Neutrophil cytosol factor 1 (NCF1) in Homo sapiens

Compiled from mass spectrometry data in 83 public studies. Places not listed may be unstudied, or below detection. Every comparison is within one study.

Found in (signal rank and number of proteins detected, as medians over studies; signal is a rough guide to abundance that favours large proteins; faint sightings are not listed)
* blood neutrophils; #120 of 3800 (9 studies, middle half 110 to 310)
* white blood cells; #210 of 2100 (2 studies, 84 to 330)
* iPSC-derived microglia; #500 of 6700 (2 studies, 410 to 580)
* THP-1 macrophages (Homo sapiens with Vaccinia virus); #530 of 7200 (1 study)
* OCI-AML3 cells; #660 of 4300 (1 study)
* vertebra bone marrow; #750 of 5400 (1 study)
* pelvis bone marrow; #790 of 5500 (1 study)
* pleura; #820 of 5500 (1 study)
* monocyte-derived macrophages; #830 of 5700 (5 studies, 140 to 2000)
* HMy2.C1R cells; #990 of 7700 (1 study)
* pelvis; #940 of 5400 (1 study)
* gingival crevicular fluid; #380 of 880 (1 study)
* vertebra; #1000 of 5700 (1 study)
* blood serum; #500 of 1300 (1 study)
* iPSC-derived macrophages; #1200 of 7200 (2 studies, 400 to 2000)
* sonicate fluid; #760 of 2700 (1 study)
* wound fluid; #410 of 750 (1 study)
* AML cells; #1200 of 6300 (2 studies, 930 to 1400)
* thrombus; #530 of 1200 (1 study)
* uterine fluid; #790 of 2400 (1 study)
* skull bone marrow; #1200 of 4300 (1 study)
* spleen; #1000 of 3200 (1 study)
* intermediate monocytes; #1200 of 4100 (1 study)
* lung tumor; #1600 of 6600 (3 studies, 1300 to 1800)
* skull; #1500 of 5100 (1 study)
* lung; #1600 of 6100 (4 studies, 700 to 4000)
* B-ALL cells; #960 of 1800 (1 study)
* OCI cells; #1300 of 2900 (1 study)
* monocyte-derived mature dendritic cells; #1500 of 3900 (1 study)
* MV4-11 cells; #2100 of 6700 (3 studies, 1400 to 2300)
* SEM cells; #2400 of 8100 (1 study)
* head and neck squamous cell carcinoma tumor; #2600 of 9200 (1 study)
* mature monocyte-derived dendritic cells; #1700 of 3800 (1 study)
* THP-1 macrophages; #2200 of 5200 (4 studies, 390 to 2400)
* monocyte-derived mature dendritic cells (Homo sapiens with Human alphaherpesvirus 1); #1900 of 3900 (1 study)
* monocyte-derived mature dendritic cells (Homo sapiens with Human alphaherpesvirus 2); #1900 of 3900 (1 study)
* melanoma; #2400 of 4800 (1 study)
* oral squamous cell carcinoma; #2400 of 4600 (1 study)
* mature monocyte-derived dendritic cells (Homo sapiens with human herpesvirus 1); #2200 of 3800 (1 study)
* mature monocyte-derived dendritic cells (Homo sapiens with human herpesvirus 2); #2300 of 3800 (1 study)
* U937 cells; #2800 of 5800 (2 studies, 2800 to 2900)
* MM.1S cells; #2900 of 6100 (2 studies, 1700 to 4200)
* Ramos cells; #2600 of 4500 (3 studies, 1100 to 3100)
* blood; #2300 of 3400 (1 study)
* colorectal tumor; #3600 of 8000 (2 studies, 3500 to 3600)
* ovarian tumor; #4900 of 8900 (1 study)
* breast; #4900 of 7300 (1 study)

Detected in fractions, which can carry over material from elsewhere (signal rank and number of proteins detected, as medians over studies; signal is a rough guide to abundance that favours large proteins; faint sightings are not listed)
* neutrophils, cytosol; #81 of 450 (1 study)
* salivary pellicle, 3-min pellicle; #95 of 440 (1 study)
* neutrophils, neutrophil extracellular traps; #170 of 640 (1 study)
* PLB-985 cells, extracellular vesicles; #270 of 1500 (1 study)
* saliva, extracellular vesicles; #240 of 1100 (1 study)
* PLB-985 cells, extracellular vesicles (Homo sapiens with Aspergillus fumigatus); #300 of 1500 (1 study)

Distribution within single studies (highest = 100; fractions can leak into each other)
* CCRF-SB cells 100, COG-LL-356h cells 96, 380 cells 83, MHH-CALL-4 cells 42, down to A3 cells 3
* NOMO-1 cells 100, K562 cells 8, MOLM-16 cells 7

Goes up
* TGS1 knockdown vs control shRNA [human acute myeloid leukaemia cells]: 1.6× (n=3)
* 7 days storage vs immediate processing, citrate tube [large extracellular vesicles isolated from blood plasma of healthy adults]: quantified only in Citrate 7 d (n=3)
* inflamed Crohn's disease vs non-IBD control [colon mucosa from surgical resections of humans]: 2.6× (n=8)
* hepatocellular carcinoma tumor vs adjacent non-tumorous liver [immune cell-depleted cell pellets (tumor, hepatocyte and stromal cells) from liver tissue of patients with hepatocellular carcinoma]: 1.8× (n=29)
* M1 polarization (LPS + IFN-gamma) vs M2 polarization (IL-4 + IL-13) [in vitro polarized macrophages derived from blood monocytes of healthy donors]: 2.7× (n=3)
* CTCF degradation by IAA (48 h) vs untreated [human SEM B-cell acute lymphoblastic leukemia cells carrying an auxin-inducible degron on CTCF]: 1.6× (n=3)
* periprosthetic joint infection vs non-infectious arthroplasty failure [sonicate fluid from arthroplasty components removed at revision surgery from people]: 9.3× (n=24)
* PMA-differentiated M0 macrophages vs undifferentiated THP-1 monocytes [PMA-differentiated human THP-1 macrophages vs human THP-1 cells]: 2.6× (n=3)
* M1-like polarization (IFN-gamma + LPS) vs M0 macrophages [PMA-differentiated human THP-1 macrophages]: 1.5× (n=3)
* prostratin vs untreated [human U1 promonocytic cells latently infected with HIV-1]: 3.4× (n=3)
* DON plus prostratin vs untreated [human U1 promonocytic cells latently infected with HIV-1]: 1.8× (n=3)
* prostratin vs untreated [human U937 promonocytic cells]: 1.8× (n=3)
* DON vs untreated [human U937 promonocytic cells]: 1.5× (n=3)
* DON plus prostratin vs untreated [human U937 promonocytic cells]: 2.5× (n=3)
* reconditioning with whole blood vs decellularized [tissue-engineered human veins]: 2.6× (n=15)

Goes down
* adrenocortical tumour vs normal adrenal tissue [adrenal gland tissue from children]: 1.9× (n=32)
* EBV infection (2 days) vs uninfected [primary B cells isolated from human peripheral blood and cultured]: 1.7× (n=3)
* EBV infection (4 days) vs uninfected [primary B cells isolated from human peripheral blood and cultured]: 1.3× (n=3)
* EBV infection (28 days) vs uninfected [primary B cells isolated from human peripheral blood and cultured]: 1.4× (n=3)
* ML-792 (SUMOi) vs DMSO, 24 h after induction [chromatin fraction of human BLaER1 cells]: 1.8× (n=3)
* ARDS vs healthy control [sorted CD14++CD16- classical blood monocytes of adults]: 2.4× (n=4)
* M2a (M-CSF, then IL-4 and IL-13) vs M1 (GM-CSF, then LPS and IFN-γ) [primary human monocyte-derived macrophages differentiated in vitro from blood CD14+ monocytes]: 2.3× (n=4)
* M2c (M-CSF, then IL-10) vs M1 (GM-CSF, then LPS and IFN-γ) [primary human monocyte-derived macrophages differentiated in vitro from blood CD14+ monocytes]: 2.9× (n=4)
* DOT1L inhibitor plus EZH2 inhibitor vs DMSO [human OCI-Ly18 diffuse large B cell lymphoma cells]: 2.6× (n=4)

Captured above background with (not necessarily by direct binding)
* nanoparticle set A enrichment vs no nanoparticles [human cerebrospinal fluid peptides in the flow-through of mixed-mode anion exchange glycopeptide enrichment]: 98× (n=2)
* nanoparticle set B enrichment vs no nanoparticles [human cerebrospinal fluid peptides in the flow-through of mixed-mode anion exchange glycopeptide enrichment]: 3.8× (n=2)

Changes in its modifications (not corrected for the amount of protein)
* S320 phosphorylation (P14598): 30 min anti-IgM stimulation vs unstimulated, both with DMSO solvent [human BL-2 Burkitt lymphoma cells]: 1.4× higher (n=2)
* S370 phosphorylation (P14598): rapamycin vs DMSO, both with anti-IgM [human BL-2 Burkitt lymphoma cells]: 2.5× higher (n=2)